**Polar metabolites in human K562 cells grown in 2,000 nM folic acid**

K562 is a human chronic myeloid leukaemia cell line with erythroid features, often used as a model of early red-cell progenitors. These cells were kept for eight days in RPMI medium with 2,000 nM folic acid, a folate-replete control condition. Polar metabolites were then extracted and measured by targeted hydrophilic-interaction LC-MS.

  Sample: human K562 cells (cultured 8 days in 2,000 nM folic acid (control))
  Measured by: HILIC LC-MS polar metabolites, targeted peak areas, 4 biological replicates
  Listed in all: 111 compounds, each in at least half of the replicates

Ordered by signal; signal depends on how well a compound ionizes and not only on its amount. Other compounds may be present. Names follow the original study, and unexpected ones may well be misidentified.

rank	metabolite
1	Phosphocholine
2	Glutamine
3	Glycerophosphocholine
4	Proline
5	2-Hydroxyglutaric acid
6	Arginine
7	Glutamic acid
8	Leucine
9	Glutathione
10	Histidine
11	Malic acid
12	Palmitic acid
13	Isoleucine
14	Asparagine
15	Phenylalanine
16	Aspartic acid
17	Tyrosine
18	myo-Inositol
19	Methionine
20	Lactic acid
21	Citric acid
22	Pantothenic acid
23	ATP
24	Glyceric acid
25	NAD+
26	Threonine
27	Betaine
28	S-Adenosylmethionine
29	Cystathionine
30	Tryptophan
31	Valine
32	UTP
33	Pyridoxine
34	UDP-N-acetylglucosamine
35	UDP-hexose
36	3-Methyl-2-oxopentanoic acid
37	Lysine
38	Nicotinamide
39	Biotin
40	Serine
41	Carnitine
42	beta-Alanine
43	Hydroxyproline or 5-Aminolevulinic acid
44	N-Acetylserine
45	Adenine
46	Creatine
47	AICAR
48	ADP
49	Succinic acid
50	Fumaric acid
51	5'-Methylthioadenosine
52	CAR 5:0
53	Methionine sulfoxide
54	Glucose 6-phosphate
55	CTP
56	3-Phosphoglyceric acid
57	Glycine
58	CAR 2:0
59	Fructose 6-phosphate or Glucose 1-phosphate
60	Argininosuccinic acid
61	Acetoacetic acid or 2-Oxobutyric acid
62	Mannose or Glucose
63	Phosphoenolpyruvic acid
64	GTP
65	N-Acetylglutamine
66	Fructose 1,6-bisphosphate
67	N-Acetylaspartic acid
68	Ribose 5-phosphate or Ribulose 5-phosphate or 3-Methyllysine
69	cis-Aconitic acid
70	Pyridoxal
71	Urocanic acid
72	Cystine
73	Dihydroxyacetone phosphate
74	UDP
75	Glycineamide ribonucleotide
76	AMP
77	Glutathione disulfide
78	Guanine
79	6-Phosphogluconic acid
80	GDP
81	Acetyl-CoA
82	Alanine
83	Sedoheptulose 7-phosphate
84	Sarcosine
85	S-Adenosylhomocysteine
86	Cytosine
87	NADPH
88	CAR 3:0
89	CDP
90	Phosphoserine
91	Ornithine
92	CAR 4:0
93	2-Oxoisovaleric acid
94	ADMA
95	IMP
96	NADH
97	Kynurenine
98	Phosphoethanolamine
99	Glycerol 3-phosphate
100	Phosphocreatine
101	dATP
102	UMP
103	FAD
104	NADP+
105	Ribose 1-phosphate
106	Succinyl-CoA
107	Cytidine
108	cAMP
109	dCTP
110	dTTP
111	dUMP

Phosphocholine, glutamine, glycerophosphocholine and several amino acids give the largest signals, apart from ascorbic acid, which is added to the extraction buffer. Peak areas also depend on how well each compound ionizes, so ranks across different metabolites are only a rough guide to relative amounts.